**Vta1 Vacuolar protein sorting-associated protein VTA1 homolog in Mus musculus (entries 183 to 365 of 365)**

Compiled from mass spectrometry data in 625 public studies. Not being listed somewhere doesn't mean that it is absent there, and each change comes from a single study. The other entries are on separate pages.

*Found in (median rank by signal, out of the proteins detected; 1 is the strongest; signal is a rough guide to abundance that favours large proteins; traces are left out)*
• bone marrow monocytes | rank 1900 of 4100 (1 study)
• kidney | rank 2300 of 5900 (15 studies, middle half 1800 to 2400)
• brown adipose tissue | rank 2200 of 5300 (7 studies, 1000 to 4000)
• spleen B cells | rank 2300 of 5900 (2 studies, 2200 to 2400)
• retinal progenitor cells | rank 2100 of 4700 (1 study)
• hematopoietic progenitor cells | rank 2400 of 6600 (1 study)
• 3T3-L1 adipocytes | rank 1600 of 3000 (1 study)
• lymph node T cells | rank 2500 of 7000 (1 study)
• tenocytes | rank 2400 of 6200 (1 study)
• small intestine epithelium | rank 2000 of 4200 (2 studies)
• CT26 cells | rank 1400 of 2100 (1 study)
• testis | rank 2500 of 6600 (6 studies, 610 to 3400)
• pericytes | rank 2200 of 5000 (1 study)
• pancreatic epithelial cells | rank 2200 of 5400 (1 study)
• quadriceps muscle | rank 2100 of 4700 (2 studies, 1900 to 2300)
• Th17 cells | rank 2100 of 4600 (2 studies, 1100 to 3000)
• jejunum | rank 2300 of 5400 (3 studies, 1900 to 2600)
• LM3 cells | rank 2300 of 5800 (1 study)
• C2C12 cells | rank 2400 of 6100 (2 studies, 760 to 4100)
• spermatocytes | rank 2600 of 7000 (1 study)
• gastrocnemius muscle | rank 2000 of 4100 (3 studies, 730 to 2500)
• podocytes | rank 2300 of 5500 (2 studies, 2300 to 2400)
• immortalized macrophages | rank 2200 of 4900 (1 study)
• Hoxb8-derived neutrophils | rank 2000 of 3900 (1 study)
• muscle stem cells | rank 2400 of 5900 (2 studies, 2400 to 2500)
• cortical neurons (Mus musculus with West Nile virus) | rank 2200 of 4800 (1 study)
• Ba/F3 cells | rank 2300 of 4900 (3 studies, 1900 to 3400)
• Pfa1 embryonic fibroblasts | rank 1700 of 2800 (1 study)
• CLU177 cells | rank 2100 of 4100 (1 study)
• embryonic stem cells | rank 2300 of 5000 (23 studies, middle half 1400 to 2700)
• thoracic aorta | rank 2900 of 7900 (1 study)
• activated T cells | rank 1500 of 2300 (1 study)
• visceral adipose tissue | rank 2600 of 6300 (2 studies, 750 to 4400)
• C2C12 myotubes | rank 2000 of 3700 (4 studies, 1400 to 4600)
• gonadal adipose tissue | rank 2600 of 6400 (1 study)
• skeletal muscle | rank 2000 of 3800 (8 studies, middle half 1600 to 2200)
• peritoneal exudate cells | rank 2300 of 4700 (1 study)
• blood progenitor cells | rank 3000 of 8300 (1 study)
• forepaw | rank 2000 of 3500 (1 study)
• liver endothelial cells | rank 2100 of 4100 (1 study)
• cortical astrocytes | rank 2700 of 6500 (1 study)
• cecum | rank 2200 of 4200 (1 study)
• pancreatic cancer cells | rank 2800 of 7100 (1 study)
• liver | rank 2500 of 5600 (53 studies, middle half 2100 to 3100)
• kidney medullary cells | rank 2200 of 4200 (1 study)
• J774A.1 cells | rank 2600 of 5900 (1 study)
• IMG microglial cells | rank 3000 of 7700 (2 studies, 2300 to 3800)
• fibroblasts | rank 2700 of 6400 (2 studies, 2400 to 3100)
• kidney tubules | rank 2700 of 6100 (2 studies, 2500 to 2900)
• MH22a cells | rank 2800 of 6300 (1 study)
• bone marrow pro/pre-B cells | rank 2200 of 4200 (1 study)
• alveolar type 2 cells | rank 2100 of 3700 (1 study)
• spermatogonia | rank 2700 of 5900 (2 studies, 2500 to 2900)
• bone marrow inflammatory monocytes | rank 2900 of 6700 (1 study)
• B cells | rank 2900 of 6800 (2 studies, 2100 to 3700)
• intestinal organoids | rank 2400 of 4600 (3 studies, 1800 to 2600)
• large intestine | rank 3000 of 7300 (1 study)
• granulosa cells | rank 2000 of 3200 (1 study)
• alveolar macrophages | rank 2300 of 4000 (1 study)
• CGR8 cells | rank 2800 of 6000 (1 study)
• subcutaneous adipose tissue | rank 2800 of 6200 (2 studies, 1200 to 4500)
• heart | rank 2400 of 4400 (19 studies, middle half 1900 to 2800)
• soleus muscle | rank 2500 of 4800 (5 studies, 1300 to 3100)
• round spermatids | rank 2800 of 6100 (2 studies, 2100 to 3600)
• N9 microglia | rank 2900 of 6300 (1 study)
• diaphragm | rank 2900 of 6100 (1 study)
• RAW264.7 cells (Mus musculus with Streptococcus suis) | rank 2000 of 2800 (1 study)
• gastric epithelial cells | rank 2500 of 4400 (1 study)
• MIN6 cells | rank 2800 of 5600 (2 studies, 1800 to 3800)
• Th2 cells | rank 3200 of 7100 (1 study)
• Hoxb8 progenitor cells | rank 2600 of 4800 (1 study)
• aorta | rank 2500 of 4400 (3 studies, 2300 to 3000)
• naive CD4+ T cells | rank 2100 of 3100 (1 study)
• pluripotent stem cells | rank 3300 of 7000 (1 study)
• cortical GFP-negative cells | rank 2500 of 3900 (2 studies, 2000 to 2900)
• colon epithelial cells | rank 3300 of 6800 (3 studies, 1300 to 4000)
• cancer-associated fibroblasts | rank 3000 of 5500 (1 study)
• E0771 cells | rank 3100 of 6000 (1 study)
• intestinal epithelial cells | rank 3400 of 7300 (1 study)
• T-cell blasts | rank 2600 of 4100 (1 study)
• naive CD8+ T cells | rank 2800 of 4700 (2 studies)
• sublingual gland | rank 2600 of 3900 (1 study)
• peritoneal mast cells | rank 2900 of 4700 (1 study)
• colon epithelium (Mus musculus with Citrobacter rodentium) | rank 3400 of 6300 (1 study)
• cardiomyocytes | rank 3200 of 5800 (2 studies, 3000 to 3500)
• hepatocytes | rank 3500 of 6600 (3 studies, 1700 to 4600)
• submandibular gland | rank 2700 of 3900 (1 study)
• lineage-negative bone marrow cells | rank 2800 of 4000 (1 study)
• lung adenocarcinoma cells | rank 3300 of 5500 (1 study)
• blood myeloid cells | rank 4100 of 6000 (1 study)

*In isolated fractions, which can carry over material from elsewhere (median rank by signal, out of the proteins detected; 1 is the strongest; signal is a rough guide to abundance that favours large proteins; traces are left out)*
• brain microvessels, microvascular fragments | rank 440 of 9100 (1 study)
• bone marrow-derived dendritic cells, phagosomes | rank 230 of 2300 (1 study)
• bone marrow neutrophils, neutrophil extracellular traps | rank 480 of 4600 (1 study)
• bone marrow neutrophils, neutrophil extracellular traps (Mus musculus with SFTS virus) | rank 500 of 4200 (1 study)
• E0771 LM2 cells, plasma membrane | rank 480 of 3300 (1 study)
• blood plasma, extracellular vesicles | rank 350 of 1500 (1 study)
• liver, extracellular matrix | rank 490 of 2800 (1 study)
• B16-F10 cells, extracellular vesicles | rank 350 of 1400 (2 studies, 320 to 380)
• B16-F1 cells, extracellular vesicles | rank 360 of 1500 (1 study)
• small intestinal epithelial cells, cytosol | rank 680 of 4900 (1 study)
• bone marrow, cytoplasm | rank 830 of 7300 (1 study)
• dermal microvascular endothelial cells, extracellular vesicles | rank 560 of 3300 (1 study)
• B16-F1R2 cells, extracellular vesicles | rank 390 of 1500 (1 study)
• mesothelial cells, cytosol | rank 690 of 4200 (1 study)
• GT1-7 cells, mitochondria | rank 670 of 3400 (1 study)
• hippocampus, cytosol | rank 1100 of 7800 (1 study)
• cortical neuron neurites, neurites | rank 900 of 4500 (1 study)
• cerebral cortex, cytosol | rank 1300 of 8200 (1 study)
• cortical neuron soma, soma | rank 1100 of 5800 (1 study)
• brain, synaptic vesicles | rank 820 of 3100 (1 study)
• GT1-7 cells, light organelle pellet | rank 880 of 3500 (1 study)
• hippocampus, synaptosomes | rank 1200 of 6600 (2 studies, 670 to 1800)
• iKras PDAC cells, OOPS organic phase | rank 780 of 2600 (1 study)
• cerebral cortex, synaptoneurosomes | rank 1400 of 8600 (1 study)
• gastrocnemius muscle, soluble fraction | rank 1000 of 4300 (1 study)
• striatum, synaptosomes | rank 1400 of 7800 (1 study)
• astrocytes, culture medium | rank 1000 of 3400 (1 study)
• T-cell blasts, exosomes | rank 1000 of 3500 (1 study)
• small intestinal epithelial cells, membranes | rank 1400 of 6400 (1 study)
• cerebral cortex, synaptosomes | rank 1600 of 8100 (1 study)
• bone marrow, membranes | rank 1900 of 8500 (1 study)
• gonadal white adipocytes, culture medium | rank 1800 of 6900 (1 study)

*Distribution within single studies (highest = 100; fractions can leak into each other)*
• thymus 100, spleen 55, lung 52
• 4-cell embryo 100, late 2-cell embryo 97, morula 91, late 1-cell embryo 91, down to blastocyst 44
• brain 100, kidney 56, liver 49
• brain 100, lung 52, spleen 48, stomach 47, down to liver 24
• sciatic nerve 100, dorsal spinal cord 75, paw skin 60, dorsal root ganglion 44
• fractions of neural stem cells: cytosol 100, whole 86, nucleus 19
• fractions of 4T1 cells: small extracellular vesicles 100, large extracellular vesicles 41, motile vesicles 36, blebbisomes 28, down to 2800 g pellet 20

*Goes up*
• activated vs naive — primary B cells from mouse lymph nodes — 2x (n=3)
• day 3 vs day 0 of reprogramming, CYLD-deficient — mouse embryonic fibroblasts and early iPSC colonies during reprogramming with Yamanaka factors — 1.6x (n=3)
• day 4 neutrophils vs day 0 progenitors, control cells — neutrophils differentiated from mouse Hoxb8 cells for 4 days vs mouse Hoxb8 cell-derived progenitors, before differentiation — 1.5x (n=3)
• hepatocyte-specific Atg7 knockout vs control — cytoplasmic fraction of livers from 3-month-old C57BL/6 mice — 2.3x
• hepatocyte Atg7 knockout with p62 S351A vs control — cytoplasmic fraction of livers from 3-month-old C57BL/6 mice — 1.7x
• obese-mouse adipocyte EVs (ultracentrifugation) vs vehicle — SILAC heavy-labelled mouse MIN6 insulinoma cells — 1.7x (n=4)
• E15.5 vs E14 — neocortex lysate of CD-1 mice — 1.6x (n=3)
• postnatal day 15 vs day 10 — oocytes isolated from mouse ovaries — 1.8x (n=6)
• Pkp2 conditional knockout vs control — right ventricle of mice — 1.9x (n=5)
• human aromatase overexpression (AROM+) vs wild type — testis of 11-month-old male mice — 2.7x (n=3)
• NHWD870 (4 mg/kg, 3 weeks) vs untreated — testis of six-week-old male C57 mice — 1.4x (n=3)

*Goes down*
• Myc knockout vs control — splenic follicular B cells from mice, sorted and activated in culture with anti-IgM and IL-4 for 24 h — 1.8x (n=3)
• blastocyst vs full-grown oocyte — blastocysts from C57BL/6J female x PWK/PhJ male mice, cultured in vitro from 8-cell embryos vs full-grown oocytes of C57BL/6J female mice — 1.9x (n=2)
• CD3/CD28 stimulation for 48 h vs not stimulated, Foxk1 knockout — CD8+ T cells from wild-type mice — 2.2x (n=4)
• wild-type C. rodentium-attached cells (6 dpi) vs uninfected — EpCAM+ colonic epithelial cells sorted from distal colon of C57BL/6 mice — 1.6x (n=3)
• CRM12 C. rodentium-attached cells (6 dpi) vs uninfected — EpCAM+ colonic epithelial cells sorted from distal colon of C57BL/6 mice — 1.7x (n=3)
• C. rodentium-attached vs non-attached cells, wild-type infection at 6 dpi — EpCAM+ colonic epithelial cells sorted from distal colon of C57BL/6 mice — 1.4x (n=3)
• C. rodentium-attached vs non-attached cells, CRM12 infection at 6 dpi — EpCAM+ colonic epithelial cells sorted from distal colon of C57BL/6 mice — 1.5x (n=3)
• CYLD-deficient vs wild-type, day 4 of reprogramming — mouse embryonic fibroblasts and early iPSC colonies during reprogramming with Yamanaka factors — 1.6x (n=3)
• postnatal day 30 vs postnatal day 1, wild type — whole lenses of postnatal day 30 C57BL/6J mice vs whole lenses of postnatal day 1 C57BL/6J mice — 1.4x (n=3)
• liver-specific Lonp1 knockout vs wild type — liver of mice — 1.6x (n=3)
• p62 T352A knock-in vs p62 wild type, both with hepatocyte Atg7 knockout — cytoplasmic fraction of livers from 3-month-old C57BL/6 mice — 1.7x
• Ba-EVs (periodontitis model) vs control EVs — extracellular vesicles from mouse macrophage cultures — 1.4x (n=3)
• osmotic stress (sucrose 450 mosm/L, 24 h) vs control medium, both mock transfected — mouse embryonic fibroblast (MEF) cells — 2x (n=5)
• 4F mini-oocytes (day 21) vs in vivo fully grown oocytes — oocyte-like cells (mini-oocytes) induced in culture from mouse embryonic stem cells vs fully grown oocytes collected from ovaries of mice — 1.7x (n=3)
• 8F mini-oocytes (day 21) vs in vivo fully grown oocytes — oocyte-like cells (mini-oocytes) induced in culture from mouse embryonic stem cells vs fully grown oocytes collected from ovaries of mice — 1.6x (n=3)
• cycloheximide vs control — mouse NIH/3T3 fibroblasts — 1.5x (n=4)
• postnatal day 5 vs day 2 — oocytes isolated from mouse ovaries — 1.7x (n=6)

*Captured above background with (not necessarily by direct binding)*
• PSD95 turboID vs no turboID — streptavidin pull-downs of biotinylated proteins from mouse cortical neurons — quantified only in PSD95 turboID (n=2)
• 10 µM sterculic acid vs vehicle, no LPS — streptavidin pull-downs of biotin-tetrazine clicked proteins from mouse DC2.4 dendritic cells — 3.9x (n=3)
• 10 µM sterculic acid vs vehicle, both after 100 ng/mL LPS for 24 h — streptavidin pull-downs of biotin-tetrazine clicked proteins from mouse DC2.4 dendritic cells — 4.5x (n=3)
• IFT140 pull-down vs GFP control pull-down, in wild-type embryos — immunoprecipitates from E11.5 mouse embryos — 680x (n=6)
• IFT140 pull-down vs GFP control pull-down, in Wdr35 knockout embryos — immunoprecipitates from E11.5 mouse embryos — 190x (n=6)
• AP-2α pull-down vs control IgG — anti-AP-2α pull-downs from embryonic mouse telencephalon (cortex) lysates vs anti-IgG pull-downs from embryonic mouse telencephalon (cortex) lysates — quantified only in AP-2α pull-down (n=5)
• PROX1 pull-down vs IgG control — chromatin immunoprecipitates from formaldehyde-crosslinked liver of C57BL/6N mice — quantified only in PROX1 (n=4)
• APEX2 labeling vs APEX2-negative control — streptavidin pull-downs from medial forebrain bundle of adult mice with APEX2 expressed in dopaminergic neurons — quantified only in MFB APEX2 (n=4)
• APEX2 labeling vs APEX2-negative control — streptavidin pull-downs from striatum of adult mice with APEX2 expressed in dopaminergic neurons — quantified only in Str APEX2 (n=4)

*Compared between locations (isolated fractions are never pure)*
• MoVes vs small EVs — extracellular vesicles from mouse 4T1 breast cancer cells — 2.5x lower (n=3)
• brain capillary fraction vs whole brain lysate — Mus musculus — 3.9x lower (n=4)
• isolated brain endothelial cells vs full brain tissue — Mus musculus — 1.8x lower (n=4)
• cerebellum vs frontal cortex — Mus musculus — 1.6x lower (n=8)
• GFP-positive interneurons vs GFP-negative cells, both from sham mice — Mus musculus — 2.1x higher (n=6)
• dorsal spinal cord vs dorsal root ganglia — Mus musculus — 1.7x higher (n=6)
• kidney vs brain — Mus musculus — 1.8x lower (n=2)
• kidney vs liver, ZT4 — Mus musculus nuclear extract — 1.6x higher (n=3)
• left atrium vs left ventricle — heart tissue of mice — 1.5x higher (n=3)
• liver vs brain — Mus musculus — 2x lower (n=2)
• nucleus vs whole cell input — mouse neural stem cells — 4.5x lower (n=4)
• nucleus vs cytosol — mouse neural stem cells — 5.1x lower (n=4)
• TIS vs parental cell lysate — Mus musculus T-cell blasts — 11x higher (n=3)
• exosomes vs parental cell lysate — Mus musculus T-cell blasts — 9.9x higher (n=3)
• TIS vs parental cell lysate — Mus musculus T-cell blasts — 5.2x higher (n=3)
• thymus vs spleen — Mus musculus — 1.6x higher (n=3)